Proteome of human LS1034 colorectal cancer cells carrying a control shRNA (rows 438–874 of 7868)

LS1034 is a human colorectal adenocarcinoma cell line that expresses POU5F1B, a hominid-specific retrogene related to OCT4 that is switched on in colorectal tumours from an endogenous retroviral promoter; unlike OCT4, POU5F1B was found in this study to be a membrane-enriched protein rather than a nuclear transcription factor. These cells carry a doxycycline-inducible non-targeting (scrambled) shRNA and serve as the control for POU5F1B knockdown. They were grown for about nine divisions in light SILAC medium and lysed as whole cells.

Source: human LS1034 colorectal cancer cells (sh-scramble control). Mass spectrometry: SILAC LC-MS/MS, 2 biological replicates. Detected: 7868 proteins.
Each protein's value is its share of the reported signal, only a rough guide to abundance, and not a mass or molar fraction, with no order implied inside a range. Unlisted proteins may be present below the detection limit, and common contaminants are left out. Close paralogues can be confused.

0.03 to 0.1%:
Gene name	Protein name
ACAA2	3-ketoacyl-CoA thiolase, mitochondrial
ACSL1	Long-chain-fatty-acid--CoA ligase 1
ACSL5	Long-chain-fatty-acid--CoA ligase 5
ACTL6A	Actin-like protein 6A
ADAR	Double-stranded RNA-specific adenosine deaminase
ADH5	Alcohol dehydrogenase class-3
AGPS	Alkyldihydroxyacetonephosphate synthase, peroxisomal
AIFM1	Apoptosis-inducing factor 1, mitochondrial
AK1	Adenylate kinase isoenzyme 1
AK2	Adenylate kinase 2, mitochondrial
AK3	GTP:AMP phosphotransferase AK3, mitochondrial
ALDH9A1	4-trimethylaminobutyraldehyde dehydrogenase
ALYREF	THO complex subunit 4
ANP32B	Acidic leucine-rich nuclear phosphoprotein 32 family member B
ANXA11	Annexin A11
AP2A1	AP-2 complex subunit alpha-1
APEX1	DNA repair nuclease/redox regulator APEX1
ARPC1B	Actin-related protein 2/3 complex subunit 1B
ARPC4	Actin-related protein 2/3 complex subunit 4
ASS1	Argininosuccinate synthase
ATP1B3	Sodium/potassium-transporting ATPase subunit beta-3
ATP5F1C	ATP synthase F(1) complex subunit gamma, mitochondrial
ATP5PB	ATP synthase peripheral stalk subunit b, mitochondrial
ATP6V1A	V-type proton ATPase catalytic subunit A
ATP6V1B2	V-type proton ATPase subunit B, brain isoform
BSG	Basigin
BTF3	Transcription factor BTF3
BUB3	Mitotic checkpoint protein BUB3
BZW1	eIF5-mimic protein 2
CACYBP	Calcyclin-binding protein
CAPZA1	F-actin-capping protein subunit alpha-1
CAPZA2	F-actin-capping protein subunit alpha-2
CAPZB	F-actin-capping protein subunit beta
CBX3	Chromobox protein homolog 3
CBX5	Chromobox protein homolog 5
CCAR2	Cell cycle and apoptosis regulator protein 2
CDH1	Cadherin-1
CGN	Cingulin
CHMP4B	Charged multivesicular body protein 4b
CHORDC1	Cysteine and histidine-rich domain-containing protein 1
CKAP4	Cytoskeleton-associated protein 4
CKMT1A	Creatine kinase U-type, mitochondrial
CNOT1	CCR4-NOT transcription complex subunit 1
CORO1C	Coronin-1C
COX4I1	Cytochrome c oxidase subunit 4 isoform 1, mitochondrial
CPNE3	Copine-3
CRYZ	Quinone oxidoreductase
CYB5B	Cytochrome b5 type B
CYB5R3	NADH-cytochrome b5 reductase 3
DDOST	Dolichyl-diphosphooligosaccharide--protein glycosyltransferase 48 kDa subunit
DDX17	Probable ATP-dependent RNA helicase DDX17
DDX19A	ATP-dependent RNA helicase DDX19A
DDX46	Probable ATP-dependent RNA helicase DDX46
DIAPH1	Protein diaphanous homolog 1
DLD	Dihydrolipoyl dehydrogenase, mitochondrial
DLST	Dihydrolipoyllysine-residue succinyltransferase component of 2-oxoglutarate dehydrogenase complex, mitochondrial
DNAJA1	DnaJ homolog subfamily A member 1
DNM1L	Dynamin-1-like protein
ECHS1	Enoyl-CoA hydratase, mitochondrial
ECPAS	Proteasome adapter and scaffold protein ECM29
EHD1	EH domain-containing protein 1
EHD4	EH domain-containing protein 4
EIF2AK2	Interferon-induced, double-stranded RNA-activated protein kinase
EIF2S1	Eukaryotic translation initiation factor 2 subunit 1
EIF3B	Eukaryotic translation initiation factor 3 subunit B
EIF3D	Eukaryotic translation initiation factor 3 subunit D
EIF3E	Eukaryotic translation initiation factor 3 subunit E
EIF3F	Eukaryotic translation initiation factor 3 subunit F
EIF3I	Eukaryotic translation initiation factor 3 subunit I
EIF3J	Eukaryotic translation initiation factor 3 subunit J
EIF3M	Eukaryotic translation initiation factor 3 subunit M
EIF4E	Eukaryotic translation initiation factor 4E
EIF4G1	Eukaryotic translation initiation factor 4 gamma 1
EIF5	Eukaryotic translation initiation factor 5
EIF5B	Eukaryotic translation initiation factor 5B
EIF6	Eukaryotic translation initiation factor 6
EML4	Echinoderm microtubule-associated protein-like 4
EPS8	Epidermal growth factor receptor kinase substrate 8
ERH	Enhancer of rudimentary homolog
ERP29	Endoplasmic reticulum resident protein 29
ESD	S-formylglutathione hydrolase
FABP1	Fatty acid-binding protein, liver
FAM120A	Constitutive coactivator of PPAR-gamma-like protein 1
FARSB	Phenylalanine--tRNA ligase beta subunit
FDPS	Farnesyl pyrophosphate synthase
FEN1	Flap endonuclease 1
GEMIN5	Gem-associated protein 5
GFM1	Elongation factor G, mitochondrial
GGH	Gamma-glutamyl hydrolase
GLRX3	Glutaredoxin-3
GPRC5A	Retinoic acid-induced protein 3
GRPEL1	GrpE protein homolog 1, mitochondrial
GSDMA	Gasdermin-A
GSR	Glutathione reductase, mitochondrial
GSTK1	Glutathione S-transferase kappa 1
GSTO1	Glutathione S-transferase omega-1
GTF2I	General transcription factor II-I
H1-0	Histone H1.0
HACD3	Very-long-chain (3R)-3-hydroxyacyl-CoA dehydratase 3
HADH	Hydroxyacyl-coenzyme A dehydrogenase, mitochondrial
HADHB	Trifunctional enzyme subunit beta, mitochondrial
HDLBP	Vigilin
HINT1	Adenosine 5'-monophosphoramidase HINT1
HKDC1	Hexokinase HKDC1
HLA-C	HLA class I histocompatibility antigen, C alpha chain
HNRNPAB	Heterogeneous nuclear ribonucleoprotein A/B
HNRNPUL1	Heterogeneous nuclear ribonucleoprotein U-like protein 1
HSD17B11	Estradiol 17-beta-dehydrogenase 11
HSDL2	Hydroxysteroid dehydrogenase-like protein 2
HUWE1	E3 ubiquitin-protein ligase HUWE1
IDH2	Isocitrate dehydrogenase [NADP], mitochondrial
IDH3A	Isocitrate dehydrogenase [NAD] subunit alpha, mitochondrial
IFITM3	Interferon-induced transmembrane protein 3
IPO7	Importin-7
ISG15	Ubiquitin-like protein ISG15
ITGA6	Integrin alpha-6
ITGB1	Integrin beta-1
ITPR3	Inositol 1,4,5-trisphosphate-gated calcium channel ITPR3
KHDRBS1	KH domain-containing, RNA-binding, signal transduction-associated protein 1
KPNA2	Importin subunit alpha-1
LARS1	Leucine--tRNA ligase, cytoplasmic
LETM1	Mitochondrial proton/calcium exchanger protein
LMAN2	Vesicular integral-membrane protein VIP36
LONP1	Lon protease homolog, mitochondrial
LRRC59	Leucine-rich repeat-containing protein 59
M6PR	Cation-dependent mannose-6-phosphate receptor
MACF1	Microtubule actin crosslinking factor 1
MAPRE1	Microtubule-associated protein RP/EB family member 1
MCM2	DNA replication licensing factor MCM2
MCM5	DNA replication licensing factor MCM5
MCM6	DNA replication licensing factor MCM6
MCM7	DNA replication licensing factor MCM7
ME1	NADP-dependent malic enzyme
MISP	Mitotic interactor and substrate of PLK1
MLEC	Malectin
MYO1E	Unconventional myosin-Ie
MYOF	Myoferlin
NACA	Nascent polypeptide-associated complex subunit alpha
NAMPT	Nicotinamide phosphoribosyltransferase
NANS	N-acetylneuraminate-9-phosphate synthase
NARS1	Asparagine--tRNA ligase, cytoplasmic
NCAPD2	Condensin complex subunit 1
NCEH1	Neutral cholesterol ester hydrolase 1
NHERF1	Na(+)/H(+) exchange regulatory cofactor NHE-RF1
NNT	NAD(P) transhydrogenase, mitochondrial
NOMO2/NOMO1/NOMO3	BOS complex subunit NOMO2
NQO1	NAD(P)H dehydrogenase [quinone] 1
NSFL1C	NSFL1 cofactor p47
NUDC	Nuclear migration protein nudC
NUP93	Nuclear pore complex protein Nup93
OGDH	2-oxoglutarate dehydrogenase complex component E1
OTUB1	Ubiquitin thioesterase OTUB1
PAK2	Serine/threonine-protein kinase PAK 2
PARP4	Protein mono-ADP-ribosyltransferase PARP4
PCK2	Phosphoenolpyruvate carboxykinase [GTP], mitochondrial
PFKM	ATP-dependent 6-phosphofructokinase, muscle type
PGD	6-phosphogluconate dehydrogenase, decarboxylating
PKP2	Plakophilin-2
PLIN3	Perilipin-3
POF1B	Protein POF1B
POR	NADPH--cytochrome P450 reductase
PPL	Periplakin
PRDX4	Peroxiredoxin-4
PRPF19	Pre-mRNA-processing factor 19
PRPS2	Ribose-phosphate pyrophosphokinase 2
PSMA1	Proteasome subunit alpha type-1
PSMA2	Proteasome subunit alpha type-2
PSMA4	Proteasome subunit alpha type-4
PSMB1	Proteasome subunit beta type-1
PSMB3	Proteasome subunit beta type-3
PSMC3	26S proteasome regulatory subunit 6A
PSMC6	26S proteasome regulatory subunit 10B
PSMD1	26S proteasome non-ATPase regulatory subunit 1
PSMD2	26S proteasome non-ATPase regulatory subunit 2
PSMD3	26S proteasome non-ATPase regulatory subunit 3
PSMD6	26S proteasome non-ATPase regulatory subunit 6
PSME2	Proteasome activator complex subunit 2
PSME3	Proteasome activator complex subunit 3
PTMS	Parathymosin
RAB1B	Ras-related protein Rab-1B
RAB2A	Ras-related protein Rab-2A
RAB5C	Ras-related protein Rab-5C
RALY	RNA-binding protein Raly
RANBP2	E3 SUMO-protein ligase RanBP2
RCC2	Protein RCC2
RCN1	Reticulocalbin-1
RECQL	ATP-dependent DNA helicase Q1
RNF213	E3 ubiquitin-protein ligase RNF213
RPL19	Large ribosomal subunit protein eL19
RPL22	Large ribosomal subunit protein eL22
RPL28	Large ribosomal subunit protein eL28
RPL30	Large ribosomal subunit protein eL30
RPL32	Large ribosomal subunit protein eL32
RPL34	Large ribosomal subunit protein eL34
RPL36A	Large ribosomal subunit protein eL42
RPL9	Large ribosomal subunit protein uL6
RPLP1	Large ribosomal subunit protein P1
RPS10-NUDT3	Small ribosomal subunit protein eS10
RPS11	Small ribosomal subunit protein uS17
RPS16	Small ribosomal subunit protein uS9
RPS25	Small ribosomal subunit protein eS25
RPS5	Small ribosomal subunit protein uS7
RRM1	Ribonucleoside-diphosphate reductase large subunit
RTCB	RNA-splicing ligase RtcB homolog
RTN4	Reticulon-4
S100P	Protein S100-P
SAR1A	Small COPII coat GTPase SAR1A
SCARB2	Lysosome membrane protein 2
SDHA	Succinate dehydrogenase [ubiquinone] flavoprotein subunit, mitochondrial
SEPTIN2	Septin-2
SF3A1	Splicing factor 3A subunit 1
SF3B2	Splicing factor 3B subunit 2
SFXN1	Sideroflexin-1
SLC1A5	Neutral amino acid transporter B(0)
SLC25A13	Electrogenic aspartate/glutamate antiporter SLC25A13, mitochondrial
SLC2A1	Solute carrier family 2, facilitated glucose transporter member 1
SMC1A	Structural maintenance of chromosomes protein 1A
SMC2	Structural maintenance of chromosomes protein 2
SMC3	Structural maintenance of chromosomes protein 3
SMC4	Structural maintenance of chromosomes protein 4
SNRNP70	U1 small nuclear ribonucleoprotein 70 kDa
SNRPD2	Small nuclear ribonucleoprotein Sm D2
SNRPD3	Small nuclear ribonucleoprotein Sm D3
SNX2	Sorting nexin-2
SOD1	Superoxide dismutase [Cu-Zn]
SPR	Sepiapterin reductase
SRP14	Signal recognition particle 14 kDa protein
SRP72	Signal recognition particle subunit SRP72
SRSF6	Serine/arginine-rich splicing factor 6
SSRP1	FACT complex subunit SSRP1
STAU1	Double-stranded RNA-binding protein Staufen homolog 1
SUGT1	Protein SGT1 homolog
TES	Testin
TFRC	Transferrin receptor protein 1
TMOD3	Tropomodulin-3
TMPO	Lamina-associated polypeptide 2, isoform alpha
TNPO1	Transportin-1
TOP2A	DNA topoisomerase 2-alpha
TPD52L2	Tumor protein D54
TPM1	Tropomyosin alpha-1 chain
TPP2	Tripeptidyl-peptidase 2
TRIM25	E3 ubiquitin/ISG15 ligase TRIM25
TWF1	Twinfilin-1
UBA6	Ubiquitin-like modifier-activating enzyme 6
UCHL1	Ubiquitin carboxyl-terminal hydrolase isozyme L1
UGP2	UTP--glucose-1-phosphate uridylyltransferase
UPF1	Regulator of nonsense transcripts 1
UQCRC2	Cytochrome b-c1 complex subunit 2, mitochondrial
VAPB	Vesicle-associated membrane protein-associated protein B/C
VDAC3	Non-selective voltage-gated ion channel VDAC3
VPS26A	Vacuolar protein sorting-associated protein 26A
VTI1B	Vesicle transport through interaction with t-SNAREs homolog 1B
YBX3	Y-box-binding protein 3
YWHAQ	14-3-3 protein theta

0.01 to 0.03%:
Gene	Description
ABCE1	ATP-binding cassette sub-family E member 1
ABCF2	ATP-binding cassette sub-family F member 2
ACIN1	Apoptotic chromatin condensation inducer in the nucleus
ACO1	Cytoplasmic aconitate hydratase
ACSL3	Fatty acid CoA ligase Acsl3
ACTR1A	Alpha-centractin
ADD3	Gamma-adducin
ADSS2	Adenylosuccinate synthetase isozyme 2
AIFM2	Ferroptosis suppressor protein 1
ALDH1B1	Aldehyde dehydrogenase X, mitochondrial
ANXA5	Annexin A5
ARF1/ARF3	ADP-ribosylation factor 1
ARF4	ADP-ribosylation factor 4
ARPC1A	Actin-related protein 2/3 complex subunit 1A
ATP13A1	Endoplasmic reticulum transmembrane helix translocase
ATP1B1	Sodium/potassium-transporting ATPase subunit beta-1
ATP5PD	ATP synthase peripheral stalk subunit d, mitochondrial
B2M	Beta-2-microglobulin
B4DLN1	Mitochondrial dicarboxylate carrier
BOLA2	BolA-like protein 2
CAB39	Calcium-binding protein 39
CDK12	Cyclin-dependent kinase 12
CLUH	Clustered mitochondria protein homolog
CMPK1	UMP-CMP kinase
CNN2	Calponin-2
COMT	Catechol O-methyltransferase
CORO1B	Coronin-1B
COX5A	Cytochrome c oxidase subunit 5A, mitochondrial
CPNE1	Copine-1
CPT1A	Carnitine O-palmitoyltransferase 1, liver isoform
CSTB	Cystatin-B
CTPS1	CTP synthase 1
CUL3	Cullin-3
DCTN1	Dynactin subunit 1
DDX18	ATP-dependent RNA helicase DDX18
DDX60	Probable ATP-dependent RNA helicase DDX60
DHX30	ATP-dependent RNA helicase DHX30
DNM2	Dynamin-2
DNMT1	DNA (cytosine-5)-methyltransferase 1
ECI1	Enoyl-CoA delta isomerase 1, mitochondrial
EIF2A	Eukaryotic translation initiation factor 2A
EIF3G	Eukaryotic translation initiation factor 3 subunit G
EIF4G2	Eukaryotic translation initiation factor 4 gamma 2
ELAVL1	ELAV-like protein 1
EPHX1	Epoxide hydrolase 1
EPS8L2	Epidermal growth factor receptor kinase substrate 8-like protein 2
EPS8L3	Epidermal growth factor receptor kinase substrate 8-like protein 3
ERO1A	ERO1-like protein alpha
EVPL	Envoplakin
FBL	rRNA 2'-O-methyltransferase fibrillarin
FKBP10	Peptidyl-prolyl cis-trans isomerase FKBP10
FKBP3	Peptidyl-prolyl cis-trans isomerase FKBP3
FUBP3	Far upstream element-binding protein 3
G6PD	Glucose-6-phosphate 1-dehydrogenase
GNAI2/GNAI1	Guanine nucleotide-binding protein G(i) subunit alpha-2
GNL3	Guanine nucleotide-binding protein-like 3
GOLGA4	Golgin subfamily A member 4
GPD2	Glycerol-3-phosphate dehydrogenase, mitochondrial
GTPBP4	GTP-binding protein 4
HEATR1	HEAT repeat-containing protein 1
HEBP1	Heme-binding protein 1
HEXA	Beta-hexosaminidase subunit alpha
HIBCH	3-hydroxyisobutyryl-CoA hydrolase, mitochondrial
HK1	Hexokinase-1
HM13	Signal peptide peptidase
HMGCS1	Hydroxymethylglutaryl-CoA synthase, cytoplasmic
HNRNPA0	Heterogeneous nuclear ribonucleoprotein A0
HNRNPA3	Heterogeneous nuclear ribonucleoprotein A3
IDE	Insulin-degrading enzyme
IDH3B	Isocitrate dehydrogenase [NAD] subunit beta, mitochondrial
LGALS1	Galectin-1
LIMA1	LIM domain and actin-binding protein 1
LUC7L2	Putative RNA-binding protein Luc7-like 2
MAGOH/MAGOHB	Protein mago nashi homolog
MAPK1	Mitogen-activated protein kinase 1
MAPK3	Mitogen-activated protein kinase 3
MARS1	Methionine--tRNA ligase, cytoplasmic
MSH6	DNA mismatch repair protein Msh6
MTAP	S-methyl-5'-thioadenosine phosphorylase
MX1	Interferon-induced GTP-binding protein Mx1
MYL3	Myosin light chain 3
MYO1B	Unconventional myosin-Ib
MYO1D	Unconventional myosin-Id
NAA15	N-alpha-acetyltransferase 15, NatA auxiliary subunit
NAP1L4	Nucleosome assembly protein 1-like 4
NAPA	Alpha-soluble NSF attachment protein
NAT10	RNA cytidine acetyltransferase
NCBP1	Nuclear cap-binding protein subunit 1
NDUFS1	NADH-ubiquinone oxidoreductase 75 kDa subunit, mitochondrial
NOP56	Nucleolar protein 56
NOP58	Nucleolar protein 58
NSF	Vesicle-fusing ATPase
NUP205	Nuclear pore complex protein Nup205
NUP210	Nuclear pore membrane glycoprotein 210
NUTF2	Nuclear transport factor 2
OXR1	Oxidation resistance protein 1
PDCD11	Protein RRP5 homolog
PDHA1	Pyruvate dehydrogenase E1 component subunit alpha, somatic form, mitochondrial
PDHB	Pyruvate dehydrogenase E1 component subunit beta, mitochondrial
PDLIM5	PDZ and LIM domain protein 5
PDS5A	Sister chromatid cohesion protein PDS5 homolog A
PEPD	Xaa-Pro dipeptidase
PFKL	ATP-dependent 6-phosphofructokinase, liver type
PFKP	ATP-dependent 6-phosphofructokinase, platelet type
PKP3	Plakophilin-3
PLAA	Phospholipase A-2-activating protein
PLCB3	1-phosphatidylinositol 4,5-bisphosphate phosphodiesterase beta-3
PMM2	Phosphomannomutase 2
PMPCB	Mitochondrial-processing peptidase subunit beta
PNPT1	Polyribonucleotide nucleotidyltransferase 1, mitochondrial
PPM1G	Protein phosphatase 1G
PPP2CB	Serine/threonine-protein phosphatase 2A catalytic subunit beta isoform
PREP	Prolyl endopeptidase
PRPF6	Pre-mRNA-processing factor 6
PSAT1	Phosphoserine aminotransferase
PSMB2	Proteasome subunit beta type-2
PSMB5	Proteasome subunit beta type-5
PSMB6	Proteasome subunit beta type-6
PSMD12	26S proteasome non-ATPase regulatory subunit 12
PTPN1	Tyrosine-protein phosphatase non-receptor type 1
PUF60	Poly(U)-binding-splicing factor PUF60
RAB10	Ras-related protein Rab-10
RAC1	Ras-related C3 botulinum toxin substrate 1
RANBP1	Ran-specific GTPase-activating protein
RANGAP1	Ran GTPase-activating protein 1
RAP1B/RAP1BL	Ras-related protein Rap-1b
RCC1	Regulator of chromosome condensation
REEP5	Receptor expression-enhancing protein 5
RHOA	Transforming protein RhoA
RNPEP	Aminopeptidase B
RPL21	Large ribosomal subunit protein eL21
RPL35	Large ribosomal subunit protein uL29
RPL35A	Large ribosomal subunit protein eL33
RPL38	Large ribosomal subunit protein eL38
RPS10	Small ribosomal subunit protein eS10
RPS24	Small ribosomal subunit protein eS24
RPS27	Small ribosomal subunit protein eS27
RSL1D1	Ribosomal L1 domain-containing protein 1
SAE1	SUMO-activating enzyme subunit 1
SAFB	Scaffold attachment factor B1
SARNP	SAP domain-containing ribonucleoprotein
SARS1	Serine--tRNA ligase, cytoplasmic
SART3	Spliceosome associated factor 3, U4/U6 recycling protein
SEC23A	Protein transport protein Sec23A
SEC31A	Protein transport protein Sec31A
SEPTIN7	Septin-7
SLC25A24	Mitochondrial adenyl nucleotide antiporter SLC25A24
SLC25A3	Solute carrier family 25 member 3
SLK	STE20-like serine/threonine-protein kinase
SMARCA5	SWI/SNF-related matrix-associated actin-dependent regulator of chromatin subfamily A member 5
SNRPA1	U2 small nuclear ribonucleoprotein A'
SNX5	Sorting nexin-5
SPINT1	Kunitz-type protease inhibitor 1
SRP68	Signal recognition particle subunit SRP68
SRPRA	Signal recognition particle receptor subunit alpha
SRRM2	Serine/arginine repetitive matrix protein 2
SRSF2	Serine/arginine-rich splicing factor 2
SRSF3	Serine/arginine-rich splicing factor 3
ST14	Suppressor of tumorigenicity 14 protein
STK26	Serine/threonine-protein kinase 26
STT3A	Dolichyl-diphosphooligosaccharide--protein glycosyltransferase subunit STT3A
SULT1A4/SULT1A3	Sulfotransferase 1A4
SUMO2	Small ubiquitin-related modifier 2
TCERG1	Transcription elongation regulator 1
TECR	Very-long-chain enoyl-CoA reductase
TFAM	Transcription factor A, mitochondrial
TKFC	Triokinase/FMN cyclase
TMED10	Transmembrane emp24 domain-containing protein 10
TMED2	Transmembrane emp24 domain-containing protein 2
TOMM70	Mitochondrial import receptor subunit TOM70
TP53I3	Quinone oxidoreductase PIG3
TSN	Translin
TST	Thiosulfate sulfurtransferase
TXNRD1	Thioredoxin reductase 1, cytoplasmic
U2AF2	Splicing factor U2AF 65 kDa subunit
UBQLN1	Ubiquilin-1
UBR4	E3 ubiquitin-protein ligase UBR4
UCHL3	Ubiquitin carboxyl-terminal hydrolase isozyme L3
UFL1	E3 UFM1-protein ligase 1
UMPS	Uridine 5'-monophosphate synthase
USO1	General vesicular transport factor p115
XRN2	5'-3' exoribonuclease 2
YARS2	Tyrosine--tRNA ligase, mitochondrial